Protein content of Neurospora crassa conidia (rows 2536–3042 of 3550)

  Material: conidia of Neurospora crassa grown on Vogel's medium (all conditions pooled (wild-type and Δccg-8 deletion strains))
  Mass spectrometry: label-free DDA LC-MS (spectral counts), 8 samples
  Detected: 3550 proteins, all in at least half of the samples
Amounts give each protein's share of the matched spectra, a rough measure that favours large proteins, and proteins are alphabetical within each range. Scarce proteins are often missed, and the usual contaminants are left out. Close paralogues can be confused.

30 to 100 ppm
gene_name	protein_name
acw-10	Anchored cell wall protein 10
acw-11	Anchored cell wall protein 11
acw-2	Anchored cell wall protein 2
acw-5	Anchored cell wall protein 5
acw-6	Anchored cell wall protein 6
acw-7	ACW-7
alg-11	GDP-Man:Man(3)GlcNAc(2)-PP-Dol alpha-1,2-mannosyltransferase
alg-2	Alpha-1,3/1,6-mannosyltransferase alg-2
amyc	LIM and Rho-GAP domain-containing protein
arp-8	Actin-related protein 8
asl-1	Ascospore lethal-1
atg15	Putative lipase atg15
B11H24.095	Putative cytochrome b5 B11H24.095
B13O8.080	Mitochondrial import protein 1
bfr2	Protein bfr2
bI3/bI1	Cytochrome b mRNA maturase bI3
bud6	Actin-interacting protein
camk-2	Calcium/calmodulin-dependent protein kinase type I
camk-3	Calcium/calmodulin-dependent protein kinase
cao-1	Carotenoid cleavage oxygenase 1
casB	Metacaspase-1B
cgi121	EKC/KEOPS complex subunit cgi121
chol-2	Phosphatidyl-N-methylethanolamine N-methyltransferase
chs-1	Chitin synthase 1
cia84	Complex I intermediate-associated protein 84, mitochondrial
cox-17	Cytochrome c oxidase subunit 9, mitochondrial
crf2-1	Chromatin-remodeling ATPase INO80
crf5-1	Chromatin remodeling factor 5-1
cys-12	Cysteine synthase 2
cyt-21	Small ribosomal subunit protein bS16m
dbp-9	ATP-dependent RNA helicase dbp-9
div-4	cyclin-dependent kinase
dml-1	Protein dml-1
dph-5	Diphthine methyl ester synthase
drh-11	ATP-dependent RNA helicase drs1
eas	Class I hydrophobin eas
EFM4	Protein-lysine N-methyltransferase EFM4
egt-2	Hercynylcysteine sulfoxide lyase
epp-1	Endopolyphosphatase
erg-1	C-8 sterol isomerase
exo70	Exocyst complex protein exo70
fes-4	Iron-sulfur clusters transporter atm1, mitochondrial
fkr-3	FK506-binding protein 1B
gel-1	1,3-beta-glucanosyltransferase
gem-1	Mitochondrial Rho GTPase 1
gh1-1	Beta-glucosidase
gh47-1	alpha-1,2-Mannosidase
gln-2	Glutamine synthetase
gpit-1	GPI transamidase component GPI16
gsl-3	3-ketodihydrosphingosine reductase gsl-3
hcp-1	Two-component system protein A
hda-2	Histone deacetylase
LSM3	U6 snRNA-associated Sm-like protein LSm3
LSM8	U6 snRNA-associated Sm-like protein LSm8
lyz	Lysozyme
mb-3	Male barren-3 protein
mcu	Calcium uniporter protein, mitochondrial
med-6	Mediator of RNA polymerase II transcription subunit 6
MED11	Mediator of RNA polymerase II transcription subunit 11
mic-13	Mitochondrial glycine transporter
mob-2b	Protein kinase activator
mob1-1	Probable maintenance of ploidy protein mob1
mrpl27	Large ribosomal subunit protein mL41
mrpl28	Large ribosomal subunit protein mL40
mrpl49	Large ribosomal subunit protein bL21m
mrps12	Small ribosomal subunit protein uS12m
mrps18	Small ribosomal subunit protein uS11m
msp-1	Pre-mRNA-splicing factor cwc22
msp-4	Pre-mRNA-splicing factor syf2
mzm1	Mitochondrial zinc maintenance protein 1, mitochondrial
nbp35	Cytosolic Fe-S cluster assembly factor nbp35
NCS6	Cytoplasmic tRNA 2-thiolation protein 1
NCU00019	FKH1
NCU00024	Yippee zinc-binding protein
NCU00051	Uncharacterized protein
NCU00109	TipA protein
NCU00117	Exocyst complex component SEC15
NCU00158	Pre-mRNA-splicing factor 18
NCU00226	MFS transporter
NCU00277	Calponin-homology (CH) domain-containing protein
NCU00301	Sas10/Utp3 family protein
NCU00304	S-adenosyl-L-methionine-dependent methyltransferase
NCU00372	DUF2428 domain-containing protein
NCU00388	Uncharacterized protein
NCU00420	Uncharacterized protein
NCU00454	Uncharacterized protein
NCU00468	Prephenate dehydrogenase [NADP(+)]
NCU00480	ubiquitinyl hydrolase 1
NCU00483	CCHC-type domain-containing protein
NCU00560	Pre-rRNA-processing protein IPI3
NCU00562	MFS maltose permease
NCU00570	DNA-directed RNA polymerase subunit
NCU00571	Uncharacterized protein
NCU00595	ubiquitinyl hydrolase 1
NCU00599	Mito ribosomal protein S22
NCU00602	precorrin-2 dehydrogenase
NCU00608	AMP-binding enzyme
NCU00660	Glutamyl-tRNA(Gln) amidotransferase subunit A, mitochondrial
NCU00662	Pre-mRNA-splicing factor 38
NCU00676	F1-ATP synthase assembly protein
NCU00684	Endonuclease/Exonuclease/phosphatase, variant
NCU00706	60S ribosomal protein L44
NCU00707	RRM domain-containing protein
NCU00734	Ulp1 protease
NCU00753	Uncharacterized protein
NCU00777	Methyltransferase
NCU00784	DUF6314 domain-containing protein
NCU00789	DUF221 domain-containing protein
NCU00805	BZIP transcription factor
NCU00821	Sugar transporter
NCU00828	Peroxisomal membrane protein
NCU00856	Uncharacterized protein
NCU00863	Transcriptional regulator
NCU00918	SPRY domain-containing protein
NCU00928	UPF0183 domain-containing protein
NCU00966	ER membrane protein complex subunit 3
NCU00999	Ilp is an apoptosis inhibitor
NCU01013	Delta-aminolevulinic acid dehydratase
NCU01016	Cwf18 pre-mRNA splicing factor
NCU01067	Cyclin-like domain-containing protein
NCU01070	peptidyl-tRNA hydrolase
NCU01104	ATP-dependent RNA helicase
NCU01141	CDP-diacylglycerol--glycerol-3-phosphate 3-phosphatidyltransferase
NCU01149	Cupin domain-containing protein
NCU01165	LEM3/CDC50 family protein
NCU01189	UBA domain-containing protein
NCU01202	Protein BIG1
NCU01203	Ribosomal RNA-processing protein 17
NCU01225	E2 ubiquitin-conjugating enzyme
NCU01230	Serum paraoxonase/arylesterase
NCU01302	Hydrolase
NCU01310	RRM domain-containing protein
NCU01338	DUF218 domain-containing protein
NCU01341	U1 small nuclear ribonucleoprotein C
NCU01371	UPF0660 protein
NCU01381	Putative gamma-glutamylcyclotransferase
NCU01393	Class III chitinase
NCU01409	Ran-binding protein
NCU01464	Inactive metallocarboxypeptidase ECM14
NCU01469	Translation initiation factor IF-3
NCU01471	Nuclear protein SNF4
NCU01564	Mitochondrial thiamine pyrophosphate carrier 1
NCU01580	General transcription and DNA repair factor IIH subunit TFB4
NCU01581	XRCC4 coiled-coil domain-containing protein
NCU01598	Methyltransferase
NCU01642	Ras-GAP domain-containing protein
NCU01645	WW domain-containing protein
NCU01658	WD repeat protein
NCU01695	RNA binding protein Nrd1
NCU01739	Cyclin-dependent protein kinase regulator pho80
NCU01747	Glycerophosphocholine phosphodiesterase Gde1
NCU01748	WW domain-containing protein
NCU01753	Glutathione hydrolase
NCU01804	Nudix/MutT family protein
NCU01831	General transcription and DNA repair factor IIH
NCU01879	Endoplasmic reticulum junction formation protein lunapark
NCU01889	Tyrosine specific protein phosphatases domain-containing protein
NCU01900	Xylosidase/arabinosidase
NCU01967	Elongator complex protein 6
NCU01983	Tim44-like domain-containing protein
NCU01999	Suppressor of anucleate metulae protein B
NCU02028	Aromatic ring-opening dioxygenase LigB subunit
NCU02066	Ribosome assembly protein Noc2
NCU02078	Bromo domain-containing protein
NCU02095	Helix-turn-helix domain-containing protein
NCU02123	Mitochondrial GTPase
NCU02148	Triacylglycerol lipase
NCU02153	UBX domain-containing protein 2
NCU02191	N-acetylgalactosaminide beta-1,3-galactosyltransferase
NCU02223	Transcription initiation factor TFIID subunit 12
NCU02244	C2 domain-containing protein
NCU02270	RINT-1 family protein
NCU02286	RRM domain-containing protein
NCU02302	Phosphatidylserine decarboxylase
NCU02305	Probable hexaprenyl pyrophosphate synthase, mitochondrial
NCU02316	Uncharacterized protein
NCU02318	Uncharacterized protein
NCU02351	Chitin synthase regulator 3
NCU02360	Transmembrane protein UsgS
NCU02381	CDP-diacylglycerol--serine O-phosphatidyltransferase
NCU02490	DnaJ domain-containing protein
NCU02498	Cullin-3
NCU02499	DNL zinc finger domain-containing protein
NCU02559	FRG1-like family protein
NCU02578	Paired amphipathic helix protein Sin3a
NCU02587	RNA polymerase II transcription factor B subunit 3
NCU02621	C2H2 transcription factor
NCU02635	Mannan polymerase complexes MNN9 subunit
NCU02665	Diacylglycerol O-acyltransferase
NCU02688	Ubiquitin-conjugating enzyme E2Z
NCU02758	G2/mitotic-specific cyclin-B
NCU02793	Involucrin repeat protein
NCU02828	Condensin complex subunit 2
NCU02830	ADP-ribosylation factor GTPase-activating protein
NCU02837	Pre-mRNA branch site protein p14
NCU02972	Uncharacterized protein
NCU03023	Phenol 2-monooxygenase
NCU03051	WD domain-containing protein
NCU03057	DUF3500 domain-containing protein
NCU03086	HpcH/HpaI aldolase/citrate lyase family protein
NCU03127	Urease
NCU03129	threonine--tRNA ligase
NCU03131	FAD dependent oxidoreductase superfamily protein
NCU03137	Nuclear elongation and deformation protein 1
NCU03138	Transcription initiation factor TFIID subunit 9
NCU03154	Pantothenate kinase
NCU03168	Aspartic-type endopeptidase
NCU03186	Ankyrin repeat and BTB/POZ domain-containing protein
NCU03193	Uncharacterized protein
NCU03231	Mitochondrial chaperone BCS1
NCU03245	Transcription factor Pcc1
NCU03254	Glycoside hydrolase family 5 domain-containing protein
NCU03268	Exoribonuclease phosphorolytic domain-containing protein
NCU03319	COPII-coated vesicle protein SurF4/Erv29
NCU03335	ER associated DnaJ chaperone
NCU03362	Steroid alpha reductase
NCU03385	Protein HRI1
NCU03388	Stomatin family protein
NCU03409	RNA lariat debranching enzyme
NCU03423	Secretory pathway protein Ssp120
NCU03480	Transcription initiation factor TFIID subunit 4
NCU03528	DNA polymerase delta subunit 4
NCU03529	HTH psq-type domain-containing protein
NCU03538	Deoxyribonuclease tatD
NCU03554	Uncharacterized protein
NCU03558	Mitochondrial ATP synthase epsilon chain domain-containing protein
NCU03588	FPD1
NCU03597	DNA polymerase alpha subunit B
NCU03629	Apoptosis-inducing TAF9-like domain 1 family protein
NCU03630	DUF1531-domain-containing protein
NCU03735	MARVEL domain-containing protein
NCU03763	DNA polymerase delta subunit 2
NCU03774	DUF1754-domain-containing protein
NCU03780	Uncharacterized protein
NCU03800	Endosomal cargo receptor
NCU03851	Ureidoglycolate hydrolase
NCU03858	IEC3 subunit of the Ino80 complex, chromatin re-modelling-domain-containing protein
NCU03884	DNA/RNA-binding protein Alba-like domain-containing protein
NCU03890	Stromal membrane-associated protein
NCU03905	BZIP domain-containing protein
NCU03925	Toxin biosynthesis protein
NCU03961	WD repeat protein
NCU03971	mRNA cap guanine-N7 methyltransferase
NCU03986	DNA-directed RNA polymerase subunit
NCU04036	Histone H1
NCU04048	Adenosine deaminase domain-containing protein
NCU04071	Carboxy-cis,cis-muconate cyclase
NCU04086	Hydrolase
NCU04101	WD domain-containing protein
NCU04119	SNARE complex subunit
NCU04129	Gamma-tocopherol methyltransferase
NCU04136	Transcription initiation factor TFIID subunit 5
NCU04176	Elongator complex protein 2
NCU04227	Uncharacterized protein
NCU04241	TBC1 domain family member 22A
NCU04270	Btz domain-containing protein
NCU04273	RNA-binding protein
NCU04287	Uncharacterized protein
NCU04324	Uncharacterized protein
NCU04327	DNA replication licensing factor MCM2
NCU04360	Uncharacterized protein
NCU04386	Nuclear rim protein 1
NCU04428	Spindle assembly checkpoint component MAD1
NCU04454	Mannosyltransferase
NCU04485	Pre-rRNA processing protein Esf1
NCU04503	Ribosome biogenesis protein Ssf2
NCU04516	Uncharacterized protein
NCU04539	L-lactate dehydrogenase
NCU04571	Meiotic recombination protein DMC1
NCU04590	Uncharacterized protein
NCU04639	Non-classical export protein Nce102
NCU04644	DUF1279 domain-containing protein
NCU04652	AP-3 complex subunit delta
NCU04713	CHY-type domain-containing protein
NCU04771	Fructosyl-amino acid oxidase
NCU04807	Universal stress protein family domain-containing protein
NCU04844	DUF2461 domain-containing protein
NCU04857	2-hydroxyacid dehydrogenase
NCU04908	Metallo-beta-lactamase domain-containing protein
NCU04944	Thiamine pyrophosphokinase Thi80
NCU05006	Cytochrome P450
NCU05050	2-hydroxyacid dehydrogenase
NCU05142	Uncharacterized protein
NCU05148	Uncharacterized protein
NCU05157	Cation diffusion facilitator 10
NCU05222	CTLH domain-containing protein
NCU05226	ABC transporter
NCU05231	ER membrane protein complex subunit 4
NCU05235	Ribosome biogenesis protein RLP24
NCU05259	Acyl-CoA desaturase
NCU05265	Uncharacterized protein
NCU05302	GTP-binding protein Obg
NCU05309	Cut9 interacting protein Scn1
NCU05522	PaaI thioesterase
NCU05553	Uncharacterized protein
NCU05555	VWFA domain-containing protein
NCU05560	Uncharacterized protein
NCU05586	Malate/L-lactate dehydrogenase
NCU05616	Arsenite S-adenosylmethyltransferase
NCU05630	Cupin domain-containing protein
NCU05634	Endosomal peripheral membrane protein
NCU05646	Uncharacterized protein
NCU05686	Glycosidase
NCU05692	Oxo-4-hydroxy-4-carboxy-5-ureidoimidazoline decarboxylase domain-containing protein
NCU05750	ribonuclease H
NCU05752	Indoleamine 2,3-dioxygenase
NCU05757	Nitrilase
NCU05771	Meiotic recombination protein DMC1
NCU05791	SOM1 protein
NCU05802	ATP-dependent RNA helicase A
NCU05832	S-adenosyl-L-methionine-dependent methyltransferase
NCU05921	BTB domain-containing protein
NCU05943	Transcription factor BYE1
NCU05945	Uncharacterized protein
NCU05985	Glycerol-3-phosphate O-acyltransferase
NCU05986	Sucrase/ferredoxin domain-containing protein
NCU06043	GPR/FUN34 family protein
NCU06062	Aerobactin siderophore biosynthesis protein iucB
NCU06069	Uncharacterized protein
NCU06076	DUF1748-domain-containing protein
NCU06088	Translation machinery-associated protein 16
NCU06090	SURF6-domain-containing protein
NCU06091	Vacuolar protein sorting-associated protein 74
NCU06102	Uncharacterized protein
NCU06142	Transaldolase
NCU06217	Nucleolar protein 4
NCU06248	Transcription factor Iwr1 domain-containing protein
NCU06317	Stress response RCI peptide
NCU06332	Alpha/beta hydrolase
NCU06343	N-acetyltransferase domain-containing protein
NCU06375	Metallophosphoesterase domain-containing protein 2
NCU06380	Zinc transporter YKE4
NCU06395	Vps72/YL1 C-terminal domain-containing protein
NCU06399	Putative transcription factor kapC
NCU06401	4a-hydroxytetrahydrobiopterin dehydratase
NCU06405	DNA polymerase epsilon subunit C
NCU06503	C2H2 finger domain-containing protein
NCU06524	Protease inhibitor
NCU06539	Uncharacterized protein
NCU06554	Phosphoserine phosphatase
NCU06617	Myosin regulatory light chain cdc4
NCU06676	High-temperature-induced dauer-formation protein
NCU06693	Triacylglycerol lipase
NCU06708	Protein transport protein SEC22
NCU06715	Hypercellular protein HypA
NCU06746	Uncharacterized protein
NCU06750	Coiled-coil domain-containing protein 25
NCU06821	CRO1 protein
NCU06845	Short chain dehydrogenase/reductase
NCU06855	GYF domain-containing protein
NCU06869	Cleavage and polyadenylation specificity factor subunit 2
NCU06890	Uncharacterized protein
NCU06922	Endosomal cargo receptor
NCU06978	Uncharacterized protein
NCU06992	Non-structural maintenance of chromosomes element 1 homolog
NCU06999	VASt domain-containing protein
NCU07010	Inositol hexakisphosphate and diphosphoinositol-pentakisphosphate kinase
NCU07041	KRR1 small subunit processome component
NCU07072	Galactose-1-phosphate uridylyltransferase
NCU07073	Prion-inhibition and propagation HeLo domain-containing protein
NCU07166	DNA-directed RNA polymerase subunit
NCU07187	DUF7357 domain-containing protein
NCU07264	E2 ubiquitin-conjugating enzyme
NCU07265	Zinc finger double-stranded RNA binding domain-containing protein
NCU07271	Zn-dependent hydrolase/oxidoreductase
NCU07286	Membrane-associated progesterone receptor component 1
NCU07290	Nuclear localization protein
NCU07314	CinY protein
NCU07332	FAD/NAD(P)-binding domain-containing protein
NCU07403	Secretory component protein shr3
NCU07409	Uncharacterized protein
NCU07422	6-phosphogluconate dehydrogenase C-terminal domain-like protein
NCU07453	Peptidase C15, pyroglutamyl peptidase I-like protein
NCU07478	Mitochondrial carrier protein
NCU07505	Mito ribosomal protein L18
NCU07507	Complex 1 LYR protein domain-containing protein
NCU07558	Sporulation protein RMD1
NCU07577	Zinc finger containing protein
NCU07604	XAP5 domain-containing protein
NCU07678	MOSC domain-containing protein
NCU07679	Structural maintenance of chromosomes protein
NCU07685	Uncharacterized protein
NCU07713	DnaJ domain-containing protein
NCU07793	Mitochondrial thiamine pyrophosphate carrier 1
NCU07794	2Fe-2S iron-sulfur cluster binding domain-containing protein
NCU07795	DUF1665 domain-containing protein
NCU07879	Mitochondrial metal transporter 2
NCU07915	Integral membrane protein
NCU07958	2,4-dienoyl-CoA reductase [(3E)-enoyl-CoA-producing]
NCU07995	Uncharacterized protein
NCU08029	Thiamine pyrophosphokinase
NCU08091	Uncharacterized protein
NCU08093	Uncharacterized protein
NCU08268	TOR signaling pathway regulator
NCU08369	Rhodopsin family protein
NCU08370	Sporulation protein RMD8
NCU08395	Spliceosomal protein DIB1
NCU08557	Uncharacterized protein
NCU08618	ADP-ribosylation factor family protein
NCU08622	Uncharacterized protein
NCU08676	Autophagy-related protein 33
NCU08736	Cytidylyltransferase
NCU08761	Vacuolar sorting receptor
NCU08794	Mitochondrial pyruvate carrier
NCU08922	Uncharacterized protein
NCU08925	Amine oxidase
NCU08978	DUF3074 domain-containing protein
NCU08989	ADP-ribosylation factor-like protein 1
NCU08990	Large ribosomal subunit protein eL39
NCU08994	MOZ protein represents a chromatin-associated acetyltransferase
NCU09012	Multidrug resistance-associated protein 1
NCU09036	Uncharacterized protein
NCU09049	MARVEL domain-containing protein
NCU09070	Protein saf1
NCU09154	Nudix hydrolase domain-containing protein
NCU09192	CDP-diacylglycerol--inositol 3-phosphatidyltransferase
NCU09251	Uncharacterized protein
NCU09257	OPA3-domain-containing protein
NCU09287	Sugar transporter
NCU09303	Mtf2-like C-terminal domain-containing protein
NCU09306	DUF1989 domain-containing protein
NCU09332	Dolichyl-phosphate-mannose--protein mannosyltransferase
NCU09409	Arylesterase/monooxygenase
NCU09449	mRNA-capping enzyme subunit beta
NCU09474	Acetyltransferase
NCU09480	Heme/steroid binding domain-containing protein
NCU09483	Uncharacterized protein
NCU09510	N-acetylglucosaminylphosphatidylinositol deacetylase
NCU09547	U4/U6.U5 tri-snRNP-associated protein 2
NCU09567	Myo-inositol-1(Or 4)-monophosphatase
NCU09620	WD-like domain-containing protein
NCU09647	Asl1-like glycosyl hydrolase catalytic domain-containing protein
NCU09663	Axe2
NCU09722	Transcriptional regulator
NCU09745	GPN-loop GTPase 2
NCU09754	ferroxidase
NCU09866	HECT-type E3 ubiquitin transferase
NCU09895	Thioesterase
NCU09914	N-acetyltransferase domain-containing protein
NCU09982	Cytoplasmic dynein 1 light intermediate chain
NCU10044	Xylose isomerase-like TIM barrel domain-containing protein
NCU10046	E2 ubiquitin-conjugating enzyme
NCU10618	AP complex subunit sigma
NCU11053	26S proteasome non-ATPase regulatory subunit 9
NCU11185	Protein phosphatase, variant
NCU11237	PRA1 family protein
NCU11292	Uncharacterized protein
NCU11427	CUE domain-containing protein
NCU12111	Sedlin
NCU16328	Exosome complex protein
NCU16347	Uncharacterized protein
NCU16368	D-serine dehydratase-like domain-containing protein
NCU16651	Dihydrofolate reductase
NCU16657	tryptophan--tRNA ligase
NCU16757	H/ACA ribonucleoprotein complex subunit
NCU16851	Heterokaryon incompatibility domain-containing protein
NCU17058	FF domain-containing protein
ndh-2	NADH-ubiquinone oxidoreductase chain 2
ndh-4	NADH-ubiquinone oxidoreductase chain 4
nmp-1/nmp-2	Nuclear distribution protein nudF-2
nmr	Nitrogen metabolite repression protein nmr
nnt-1	Protein N-terminal and lysine N-methyltransferase efm7
nog-2	Nucleolar GTP-binding protein 2
nop7	Pescadillo homolog
nrc-2	Serine/threonine-protein kinase nrc-2
nuo11.6	NADH dehydrogenase [ubiquinone] 1 beta subcomplex subunit 11, mitochondrial
nuo6.6	NADH:ubiquinone oxidoreductase 6.6kD subunit
nup-9	Nucleoporin-9
och-1	Initiation-specific alpha-1,6-mannosyltransferase
ods	Delta-12 fatty acid desaturase
oxr1	Oxidation resistance protein 1
paa-1	Polyadenylation factor subunit 2
pan-4	Pantoate--beta-alanine ligase
pex31	Peroxisomal membrane protein PEX31, variant 1
pex4	Ubiquitin conjugating enzyme
pks-1	Polyketide synthase 1
pme-1	Protein phosphatase methylesterase 1
pp4	Serine/threonine-protein phosphatase
prk-10	Protein kinase SNF1
prr-1	pH-response regulator protein palA/prr-1
pzl-1	Serine/threonine-protein phosphatase
qcr6	Cytochrome b-c1 complex subunit 6, mitochondrial
qcr9	Cytochrome b-c1 complex subunit 9, mitochondrial
rho-4	Rho1
rib-4	GTP cyclohydrolase II
rml2	Large ribosomal subunit protein uL2m
ro-10	RO10
ro-6	Cytoplasmic dynein 1 intermediate chain 2
rrp-3	ATP-dependent rRNA helicase rrp-3
SCS3	Acyl-coenzyme A diphosphatase SCS3
sec11	Signal peptidase complex catalytic subunit sec11
sec16	COPII coat assembly protein sec16
sem-1	Putative 26S proteasome complex subunit sem-1
sfh-5	Phosphatidylinositol transfer protein sfh-5
srdG	Epoxide hydrolase srdG
stk-31	non-specific serine/threonine protein kinase
stk-58	Protein-serine/threonine kinase
sws2	Small ribosomal subunit protein uS13m
sym-1	Protein sym-1
ti	dolichyl-diphosphooligosaccharide--protein glycotransferase
tim14	Mitochondrial import inner membrane translocase subunit tim14
tim17	Mitochondrial import inner membrane translocase subunit tim17
ubr1	E3 ubiquitin-protein ligase
un-17	Poly(A) polymerase
vad-2	VAD-2, variant
wc-1	White collar 1 protein
ysh-1	Endoribonuclease ysh-1